LOC_Os03g08999 (Os03g0189400 protein), Oryza sativa

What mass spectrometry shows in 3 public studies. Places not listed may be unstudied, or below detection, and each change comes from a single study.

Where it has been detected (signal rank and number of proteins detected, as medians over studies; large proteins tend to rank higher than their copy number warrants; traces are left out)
seedling; no. 980 of 4200 (1 study)
leaf (Oryza sativa with Magnaporthe oryzae); no. 780 of 2300 (1 study)
leaf; no. 2300 of 4500 (2 studies, 2000 to 2600)